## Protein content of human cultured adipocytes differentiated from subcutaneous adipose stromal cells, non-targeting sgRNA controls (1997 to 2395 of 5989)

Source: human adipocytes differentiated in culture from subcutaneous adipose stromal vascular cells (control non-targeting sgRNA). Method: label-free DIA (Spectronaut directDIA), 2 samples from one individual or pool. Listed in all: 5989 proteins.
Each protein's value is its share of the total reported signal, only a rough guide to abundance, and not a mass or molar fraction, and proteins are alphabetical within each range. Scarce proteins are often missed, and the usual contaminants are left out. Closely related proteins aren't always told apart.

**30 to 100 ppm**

| gene name | name |
| --- | --- |
| AADAT | Kynurenine/alpha-aminoadipate aminotransferase, mitochondrial |
| AAMDC | Mth938 domain-containing protein |
| ABCB6 | ATP-binding cassette sub-family B member 6 |
| ABCC1 | Multidrug resistance-associated protein 1 |
| ABCD2 | ATP-binding cassette sub-family D member 2 |
| ABCF3 | ATP-binding cassette sub-family F member 3 |
| ABHD15 | Protein ABHD15 |
| ABHD16A | Phosphatidylserine lipase ABHD16A |
| ACAD11 | Acyl-CoA dehydrogenase family member 11 |
| ACAD8 | Isobutyryl-CoA dehydrogenase, mitochondrial |
| ACOT7 | Cytosolic acyl coenzyme A thioester hydrolase |
| ACP1 | Low molecular weight phosphotyrosine protein phosphatase |
| ACSS3 | Acyl-CoA synthetase short-chain family member 3, mitochondrial |
| ACYP1 | Acylphosphatase-1 |
| ADGRE5 | Adhesion G protein-coupled receptor E5 |
| ADISSP | Adipose-secreted signaling protein |
| ADK | Adenosine kinase |
| AGFG1 | Arf-GAP domain and FG repeat-containing protein 1 |
| AKAP13 | A-kinase anchor protein 13 |
| ALG5 | Dolichyl-phosphate beta-glucosyltransferase |
| ANK2 | Isoform of Q01484, Ankyrin-2 |
| ANKS1A | Ankyrin repeat and SAM domain-containing protein 1A |
| ANO6 | Anoctamin-6 |
| AP3D1 | AP-3 complex subunit delta-1 |
| APOOL | MICOS complex subunit MIC27 |
| APPL2 | DCC-interacting protein 13-beta |
| AQP7 | Aquaporin-7 |
| ARAF | Serine/threonine-protein kinase A-Raf |
| ARGLU1 | Arginine and glutamate-rich protein 1 |
| ARHGAP18 | Rho GTPase-activating protein 18 |
| ARHGEF1 | Rho guanine nucleotide exchange factor 1 |
| ARL6IP4 | ADP-ribosylation factor-like protein 6-interacting protein 4 |
| ARMC10 | Armadillo repeat-containing protein 10 |
| ATAD1 | Outer mitochondrial transmembrane helix translocase |
| ATG3 | Ubiquitin-like-conjugating enzyme ATG3 |
| ATG9A | Autophagy-related protein 9A |
| ATP5PF | ATP synthase peripheral stalk subunit F6, mitochondrial |
| ATPAF1 | ATP synthase mitochondrial F1 complex assembly factor 1 |
| B3GLCT | Beta-1,3-glucosyltransferase |
| BCKDHB | 2-oxoisovalerate dehydrogenase subunit beta, mitochondrial |
| BLMH | Bleomycin hydrolase |
| BOLA1 | BolA-like protein 1 |
| BPGM | Bisphosphoglycerate mutase |
| BPNT1 | 3'(2'),5'-bisphosphate nucleotidase 1 |
| C19orf12 | Protein C19orf12 |
| C1orf198 | Uncharacterized protein C1orf198 |
| CARM1 | Histone-arginine methyltransferase CARM1 |
| CCAR1 | Cell division cycle and apoptosis regulator protein 1 |
| CCDC50 | Coiled-coil domain-containing protein 50 |
| CCDC90B | Coiled-coil domain-containing protein 90B, mitochondrial |
| CCDC93 | Coiled-coil domain-containing protein 93 |
| CCS | Copper chaperone for superoxide dismutase |
| CD81 | CD81 antigen |
| CDC34 | Ubiquitin-conjugating enzyme E2 R1 |
| CDK5 | Cyclin-dependent kinase 5 |
| CENPF | Centromere protein F |
| CEP170 | Centrosomal protein of 170 kDa |
| CEP44 | Centrosomal protein of 44 kDa |
| CES1 | Liver carboxylesterase 1 |
| CHCHD3 | MICOS complex subunit MIC19 |
| CHID1 | Chitinase domain-containing protein 1 |
| CHORDC1 | Cysteine and histidine-rich domain-containing protein 1 |
| CHURC1-FNTB | CHURC1-FNTB readthrough, Protein farnesyltransferase subunit beta |
| CIAO1 | Probable cytosolic iron-sulfur protein assembly protein CIAO1 |
| CISD1 | CDGSH iron-sulfur domain-containing protein 1 |
| CISD2 | CDGSH iron-sulfur domain-containing protein 2 |
| CLPX | ATP-dependent clpX-like chaperone, mitochondrial |
| CNPY3 | Protein canopy homolog 3 |
| COL12A1 | Collagen alpha-1(XII) chain |
| COMMD2 | COMM domain-containing protein 2 |
| COMMD3 | COMM domain-containing protein 3 |
| COMMD5 | COMM domain-containing protein 5 |
| COMMD7 | COMM domain-containing protein 7 |
| COPZ2 | Coatomer subunit zeta-2 |
| COX7B | Cytochrome c oxidase subunit 7B, mitochondrial |
| COX7C | Cytochrome c oxidase subunit 7C, mitochondrial |
| CPZ | Carboxypeptidase Z |
| CRLF1 | Cytokine receptor-like factor 1 |
| CSAD | Cysteine sulfinic acid decarboxylase |
| CSNK1A1/CSNK1A1L | Casein kinase I isoform alpha |
| CSNK2A2 | Casein kinase II subunit alpha' |
| CTBP1 | C-terminal-binding protein 1 |
| DAD1 | Dolichyl-diphosphooligosaccharide--protein glycosyltransferase subunit DAD1 |
| DCAKD | Dephospho-CoA kinase domain-containing protein |
| DCTN4 | Dynactin subunit 4 |
| DERL2 | Derlin-2 |
| DESI1 | Desumoylating isopeptidase 1 |
| DGAT1 | Diacylglycerol O-acyltransferase 1 |
| DGLUCY | D-glutamate cyclase, mitochondrial |
| DHCR24 | Delta(24)-sterol reductase |
| DHODH | Dihydroorotate dehydrogenase (quinone), mitochondrial |
| DMAC1 | Distal membrane-arm assembly complex protein 1 |
| DNAJB6 | DnaJ homolog subfamily B member 6 |
| DNAJC8 | DnaJ homolog subfamily C member 8 |
| DOCK11 | Dedicator of cytokinesis protein 11 |
| DPAGT1 | UDP-N-acetylglucosamine--dolichyl-phosphate N-acetylglucosaminephosphotransferase |
| DRG1 | Developmentally-regulated GTP-binding protein 1 |
| DYNC1LI2 | Cytoplasmic dynein 1 light intermediate chain 2 |
| DYNLT3 | Dynein light chain Tctex-type 3 |
| EARS2 | Nondiscriminating glutamyl-tRNA synthetase EARS2, mitochondrial |
| ECI2 | Enoyl-CoA delta isomerase 2 |
| ECPAS | Proteasome adapter and scaffold protein ECM29 |
| EFR3A | Protein EFR3 homolog A |
| EGFR | Epidermal growth factor receptor |
| EIF2B3 | Translation initiation factor eIF2B subunit gamma |
| EIF2S2 | Eukaryotic translation initiation factor 2 subunit 2 |
| EIF4A2 | Eukaryotic initiation factor 4A-II |
| EIF6 | Eukaryotic translation initiation factor 6 |
| ELP1 | Elongator complex protein 1 |
| EMC3 | ER membrane protein complex subunit 3 |
| EMD | Emerin |
| ENSG00000258728 | ENSG00000258728 readthrough, Ig-like domain-containing protein |
| ENSG00000262660 | ENSG00000262660 readthrough, cDNA FLJ60124, highly similar to Mitochondrial dicarboxylate carrier |
| ENSG00000282278 | ENSG00000282278 readthrough, Receptor protein-tyrosine kinase |
| EPB41L1 | Band 4.1-like protein 1 |
| EPRS1 | Bifunctional glutamate/proline--tRNA ligase |
| EPS15L1 | Epidermal growth factor receptor substrate 15-like 1 |
| EXOC1 | Exocyst complex component 1 |
| EXOG | Nuclease EXOG, mitochondrial |
| FADS2 | Acyl-CoA 6-desaturase |
| FAHD2A | Oxaloacetate tautomerase FAHD2A, mitochondrial |
| FAM114A2 | Protein FAM114A2 |
| FAM20C | Extracellular serine/threonine protein kinase FAM20C |
| FAM234A | Protein FAM234A |
| FAM50A | Protein FAM50A |
| FBLN1 | Fibulin-1 |
| FBLN2 | Fibulin-2 |
| FHL2 | Four and a half LIM domains protein 2 |
| FIS1 | Mitochondrial fission 1 protein |
| FKBP14 | Peptidyl-prolyl cis-trans isomerase FKBP14 |
| FLAD1 | FAD synthase |
| FRRS1 | Ferric-chelate reductase 1 |
| GABARAPL2 | Gamma-aminobutyric acid receptor-associated protein-like 2 |
| GATB | Glutamyl-tRNA(Gln) amidotransferase subunit B, mitochondrial |
| GBP2 | Guanylate-binding protein 2 |
| GEMIN5 | Gem-associated protein 5 |
| GFUS | GDP-L-fucose synthase |
| GHITM | Growth hormone-inducible transmembrane protein |
| GLRX | Glutaredoxin-1 |
| GMPPB | Mannose-1-phosphate guanylyltransferase catalytic subunit beta |
| GMPS | GMP synthase [glutamine-hydrolyzing] |
| GNL1 | Guanine nucleotide-binding protein-like 1 |
| GNPDA1 | Glucosamine-6-phosphate deaminase 1 |
| GOLGB1 | Golgin subfamily B member 1 |
| GPC4 | Glypican-4 |
| GRB2 | Growth factor receptor-bound protein 2 |
| GSDMD | Gasdermin-D |
| HCCS | Holocytochrome c-type synthase |
| HDAC2 | Histone deacetylase 2 |
| HDAC6 | Protein deacetylase HDAC6 |
| HEBP1 | Heme-binding protein 1 |
| HNRNPDL | Heterogeneous nuclear ribonucleoprotein D-like |
| HNRNPUL1 | Heterogeneous nuclear ribonucleoprotein U-like protein 1 |
| HSD3B7 | 3 beta-hydroxysteroid dehydrogenase type 7 |
| HTATSF1 | 17S U2 SnRNP complex component HTATSF1 |
| HTT | Huntingtin |
| IQGAP1 | Ras GTPase-activating-like protein IQGAP1 |
| IRGQ | Immunity-related GTPase family Q protein |
| ISG15 | Ubiquitin-like protein ISG15 |
| ITM2B | Integral membrane protein 2B |
| ITPR1 | Inositol 1,4,5-trisphosphate-gated calcium channel ITPR1 |
| JAM3 | Junctional adhesion molecule C |
| KHSRP | Far upstream element-binding protein 2 |
| KIF1B | Kinesin-like protein KIF1B |
| KLB | Beta-klotho |
| KPNA6 | Importin subunit alpha-7 |
| KTN1 | Kinectin |
| KYAT3 | Kynurenine--oxoglutarate transaminase 3 |
| LACC1 | Purine nucleoside phosphorylase LACC1 |
| LARP6 | La-related protein 6 |
| LBR | Delta(14)-sterol reductase LBR |
| LCP1 | Plastin-2 |
| LDAH | Lipid droplet-associated hydrolase |
| LEO1 | RNA polymerase-associated protein LEO1 |
| LGALS8 | Galectin-8 |
| LNPK | Endoplasmic reticulum junction formation protein lunapark |
| LOXL2 | Lysyl oxidase homolog 2 |
| LPIN1 | Phosphatidate phosphatase LPIN1 |
| LRRC40 | Leucine-rich repeat-containing protein 40 |
| LSM3 | U6 snRNA-associated Sm-like protein LSm3 |
| LSM8 | U6 snRNA-associated Sm-like protein LSm8 |
| LZIC | Protein LZIC |
| M6PR | Cation-dependent mannose-6-phosphate receptor |
| MAN1A2 | Mannosyl-oligosaccharide 1,2-alpha-mannosidase IB |
| MAN1B1 | Endoplasmic reticulum mannosyl-oligosaccharide 1,2-alpha-mannosidase |
| MAPRE2 | Microtubule-associated protein RP/EB family member 2 |
| MARCHF5 | E3 ubiquitin-protein ligase MARCHF5 |
| MAVS | Mitochondrial antiviral-signaling protein |
| MBTPS2 | Membrane-bound transcription factor site-2 protease |
| MCEE | Methylmalonyl-CoA epimerase, mitochondrial |
| MCTS1 | Malignant T-cell-amplified sequence 1 |
| MICAL1 | [F-actin]-monooxygenase MICAL1 |
| MOB1B | MOB kinase activator 1B |
| MRPL13 | Large ribosomal subunit protein uL13m |
| MRPL19 | Large ribosomal subunit protein bL19m |
| MRPL2 | Large ribosomal subunit protein uL2m |
| MRPL44 | Large ribosomal subunit protein mL44 |
| MRPL53 | Large ribosomal subunit protein mL53 |
| MRPS18B | Small ribosomal subunit protein mS40 |
| MRPS35 | Small ribosomal subunit protein mS35 |
| MRPS7 | Small ribosomal subunit protein uS7m |
| MSRB3 | Methionine-R-sulfoxide reductase B3 |
| MT-CO3 | Cytochrome c oxidase subunit 3 |
| MT-ND4 | NADH-ubiquinone oxidoreductase chain 4 |
| MT2A | Metallothionein-2 |
| MYO9B | Unconventional myosin-IXb |
| NAA15 | N-alpha-acetyltransferase 15, NatA auxiliary subunit |
| NAF1 | H/ACA ribonucleoprotein complex non-core subunit NAF1 |
| NAPG | Gamma-soluble NSF attachment protein |
| NARS2 | Asparaginyl-tRNA synthetase |
| NDUFA6 | NADH dehydrogenase [ubiquinone] 1 alpha subcomplex subunit 6 |
| NDUFS4 | NADH dehydrogenase [ubiquinone] iron-sulfur protein 4, mitochondrial |
| NFKB1 | Nuclear factor NF-kappa-B p105 subunit |
| NHLRC2 | NHL repeat-containing protein 2 |
| NLN | Neurolysin, mitochondrial |
| NLRX1 | NLR family member X1 |
| NMNAT1 | Nicotinamide/nicotinic acid mononucleotide adenylyltransferase 1 |
| NOP58 | Nucleolar protein 58 |
| NPR1 | Atrial natriuretic peptide receptor 1 |
| NPR2 | Atrial natriuretic peptide receptor 2 |
| NT5DC1 | 5'-nucleotidase domain-containing protein 1 |
| NUP43 | Nucleoporin Nup43 |
| NUP54 | Nucleoporin p54 |
| NUP85 | Nuclear pore complex protein Nup85 |
| OCRL | Inositol polyphosphate 5-phosphatase OCRL |
| OPTN | Optineurin |
| OS9 | Protein OS-9 |
| OSBPL9 | Oxysterol-binding protein-related protein 9 |
| PALM2AKAP2 | PALM2-AKAP2 fusion protein |
| PBLD | Phenazine biosynthesis-like domain-containing protein |
| PCNA | Proliferating cell nuclear antigen |
| PCNP | PEST proteolytic signal-containing nuclear protein |
| PCOLCE2 | Procollagen C-endopeptidase enhancer 2 |
| PDCD11 | Protein RRP5 homolog |
| PDE6D | Retinal rod rhodopsin-sensitive cGMP 3',5'-cyclic phosphodiesterase subunit delta |
| PDHX | Pyruvate dehydrogenase protein X component, mitochondrial |
| PDSS2 | All trans-polyprenyl-diphosphate synthase PDSS2 |
| PEF1 | Peflin |
| PFDN1 | Prefoldin subunit 1 |
| PGM2 | Phosphopentomutase |
| PHAX | Phosphorylated adapter RNA export protein |
| PHKG2 | Phosphorylase b kinase gamma catalytic chain, liver/testis isoform |
| PIH1D1 | PIH1 domain-containing protein 1 |
| PIN1 | Peptidyl-prolyl cis-trans isomerase NIMA-interacting 1 |
| PLA2G4A | Cytosolic phospholipase A2 |
| PLCL2 | Inactive phospholipase C-like protein 2 |
| PLEKHF1 | Pleckstrin homology domain-containing family F member 1 |
| PLIN3 | Perilipin-3 |
| PLPP1 | Phospholipid phosphatase 1 |
| PLRG1 | Pleiotropic regulator 1 |
| PLTP | Phospholipid transfer protein |
| PNN | Pinin |
| POLR2A | DNA-directed RNA polymerase II subunit RPB1 |
| PPFIA1 | Liprin-alpha-1 |
| PPFIBP1 | Liprin-beta-1 |
| PPM1A | Protein phosphatase 1A |
| PPP1R1B | Protein phosphatase 1 regulatory subunit 1B |
| PPP1R21 | Protein phosphatase 1 regulatory subunit 21 |
| PRKAB2 | 5'-AMP-activated protein kinase subunit beta-2 |
| PRKACB | cAMP-dependent protein kinase catalytic subunit beta |
| PRKAG1 | 5'-AMP-activated protein kinase subunit gamma-1 |
| PRKG1 | cGMP-dependent protein kinase 1 |
| PRPF19 | Pre-mRNA-processing factor 19 |
| PRPF4 | U4/U6 small nuclear ribonucleoprotein Prp4 |
| PRPF6 | Pre-mRNA-processing factor 6 |
| PRPSAP1 | Phosphoribosyl pyrophosphate synthase-associated protein 1 |
| PSMB4 | Proteasome subunit beta type-4 |
| PSME1 | Proteasome activator complex subunit 1 |
| PSME3 | Proteasome activator complex subunit 3 |
| PSMF1 | Proteasome inhibitor PI31 subunit |
| PTGFRN | Prostaglandin F2 receptor negative regulator |
| PTGR1 | Prostaglandin reductase 1 |
| PTGS1 | Prostaglandin G/H synthase 1 |
| PTPN12 | Tyrosine-protein phosphatase non-receptor type 12 |
| PYCR1 | Pyrroline-5-carboxylate reductase 1, mitochondrial |
| PYROXD2 | Pyridine nucleotide-disulfide oxidoreductase domain-containing protein 2 |
| QKI | KH domain-containing RNA-binding protein QKI |
| QPCTL | Glutaminyl-peptide cyclotransferase-like protein |
| RAB11FIP5 | Rab11 family-interacting protein 5 |
| RAB5A | Ras-related protein Rab-5A |
| RAB5B | Ras-related protein Rab-5B |
| RAD23B | UV excision repair protein RAD23 homolog B |
| RANBP3 | Ran-binding protein 3 |
| RAP1GDS1 | Rap1 GTPase-GDP dissociation stimulator 1 |
| RARS1 | Arginine--tRNA ligase, cytoplasmic |
| RARS2 | Probable arginine--tRNA ligase, mitochondrial |
| RASA1 | Ras GTPase-activating protein 1 |
| RBBP6 | E3 ubiquitin-protein ligase RBBP6 |
| RBBP9 | Serine hydrolase RBBP9 |
| RBM12B | RNA-binding protein 12B |
| RBM22 | Pre-mRNA-splicing factor RBM22 |
| RBM25 | RNA-binding protein 25 |
| RDH5 | Retinol dehydrogenase 5 |
| RECK | Reversion-inducing cysteine-rich protein with Kazal motifs |
| RECQL | ATP-dependent DNA helicase Q1 |
| RHOT2 | Mitochondrial Rho GTPase 2 |
| RND3 | Rho-related GTP-binding protein RhoE |
| RNF13 | E3 ubiquitin-protein ligase RNF13 |
| RNF213 | E3 ubiquitin-protein ligase RNF213 |
| RPE | Ribulose-phosphate 3-epimerase |
| RPL22L1 | Ribosomal protein eL22-like |
| RPL31 | Large ribosomal subunit protein eL31 |
| RRP9 | U3 small nucleolar RNA-interacting protein 2 |
| SAP18 | Histone deacetylase complex subunit SAP18 |
| SARNP | SAP domain-containing ribonucleoprotein |
| SARS2 | Serine--tRNA ligase, mitochondrial |
| SCAF4 | SR-related and CTD-associated factor 4 |
| SCAMP2 | Secretory carrier-associated membrane protein 2 |
| SCRN2 | Secernin-2 |
| SCYL1 | N-terminal kinase-like protein |
| SDF2 | Stromal cell-derived factor 2 |
| SDF4 | 45 kDa calcium-binding protein |
| SEC24A | Protein transport protein Sec24A |
| SEC24B | Protein transport protein Sec24B |
| SERBP1 | SERPINE1 mRNA-binding protein 1 |
| SF3A2 | Splicing factor 3A subunit 2 |
| SF3B2 | Splicing factor 3B subunit 2 |
| SGCD | Delta-sarcoglycan |
| SH3D19 | Isoform of Q5HYK7, SH3 domain-containing protein 19 |
| SH3GLB2 | Endophilin-B2 |
| SH3PXD2B | SH3 and PX domain-containing protein 2B |
| SIRT5 | NAD-dependent protein deacylase sirtuin-5, mitochondrial |
| SLC25A51 | Mitochondrial nicotinamide adenine dinucleotide transporter SLC25A51 |
| SLC30A1 | Proton-coupled zinc antiporter SLC30A1 |
| SLC44A2 | Choline transporter-like protein 2 |
| SLIT2 | Slit homolog 2 protein |
| SMAP2 | Stromal membrane-associated protein 2 |
| SNRNP200 | U5 small nuclear ribonucleoprotein 200 kDa helicase |
| SNRPB2 | U2 small nuclear ribonucleoprotein B'' |
| SOD3 | Extracellular superoxide dismutase [Cu-Zn] |
| SORBS1 | Sorbin and SH3 domain-containing protein 1 |
| SP100 | Nuclear autoantigen Sp-100 |
| SPCS1 | Signal peptidase complex subunit 1 |
| SQOR | Sulfide:quinone oxidoreductase, mitochondrial |
| SSH3 | Protein phosphatase Slingshot homolog 3 |
| STARD7 | StAR-related lipid transfer protein 7, mitochondrial |
| STIM1 | Stromal interaction molecule 1 |
| STK11IP | Serine/threonine-protein kinase 11-interacting protein |
| SUCLA2 | Succinate--CoA ligase [ADP-forming] subunit beta, mitochondrial |
| SUMO1 | Small ubiquitin-related modifier 1 |
| SURF1 | Surfeit locus protein 1 |
| SVIL | Supervillin |
| SWAP70 | Switch-associated protein 70 |
| SYVN1 | E3 ubiquitin-protein ligase synoviolin |
| TAF15 | TATA-binding protein-associated factor 2N |
| TARS2 | Threonine--tRNA ligase, mitochondrial |
| TATDN1 | Deoxyribonuclease TATDN1 |
| TBC1D15 | TBC1 domain family member 15 |
| TBC1D17 | TBC1 domain family member 17 |
| TBC1D2B | TBC1 domain family member 2B |
| TBRG4 | FAST kinase domain-containing protein 4 |
| TEX10 | Testis-expressed protein 10 |
| THEM6 | Protein THEM6 |
| THOP1 | Thimet oligopeptidase |
| THUMPD3 | tRNA (guanine(6)-N(2))-methyltransferase THUMP3 |
| TIPRL | TIP41-like protein |
| TJP2 | Tight junction protein 2 |
| TNFAIP2 | Tumor necrosis factor alpha-induced protein 2 |
| TOMM40L | Mitochondrial import receptor subunit TOM40B |
| TOR1A | Torsin-1A |
| TPP1 | Tripeptidyl-peptidase 1 |
| TPR | Nucleoprotein TPR |
| TRAFD1 | TRAF-type zinc finger domain-containing protein 1 |
| TRIM28 | Transcription intermediary factor 1-beta |
| TSC22D1 | TSC22 domain family protein 1 |
| TSC22D4 | TSC22 domain family protein 4 |
| TSPAN14 | Tetraspanin-14 |
| TSPAN4 | Tetraspanin-4 |
| TUBGCP3 | Gamma-tubulin complex component 3 |
| TWIST1/TWIST2 | Twist-related protein 1 |
| UBA6 | Ubiquitin-like modifier-activating enzyme 6 |
| UBE2A | Ubiquitin-conjugating enzyme E2 A |
| UBE2D3/UBE2D2 | Ubiquitin-conjugating enzyme E2 D3 |
| UBE2H | Ubiquitin-conjugating enzyme E2 H |
| UBXN7 | UBX domain-containing protein 7 |
| UCHL5 | Ubiquitin carboxyl-terminal hydrolase isozyme L5 |
| UNC119B | Protein unc-119 homolog B |
| UPF1 | Regulator of nonsense transcripts 1 |
| UPF2 | Regulator of nonsense transcripts 2 |
| URB2 | Unhealthy ribosome biogenesis protein 2 homolog |
| USP14 | Ubiquitin carboxyl-terminal hydrolase 14 |
| USP15 | Ubiquitin carboxyl-terminal hydrolase 15 |
| USP24 | Ubiquitin carboxyl-terminal hydrolase 24 |
| UTP4 | U3 small nucleolar RNA-associated protein 4 homolog |
| VASN | Vasorin |
| VCAN | Versican core protein |
| VKORC1 | Vitamin K epoxide reductase complex subunit 1 |
| VPS39 | Vam6/Vps39-like protein |
| VPS4A | Vacuolar protein sorting-associated protein 4A |
| WDR26 | WD repeat-containing protein 26 |
| WDR5 | WD repeat-containing protein 5 |
| WDR55 | WD repeat-containing protein 55 |
| WFS1 | Wolframin |
| WIPI1 | WD repeat domain phosphoinositide-interacting protein 1 |
| XPOT | Exportin-T |
| XRCC6 | X-ray repair cross-complementing protein 6 |
| YLPM1 | YLP motif-containing protein 1 |
| YME1L1 | ATP-dependent zinc metalloprotease YME1L1 |
| ZC3HC1 | Zinc finger C3HC-type protein 1 |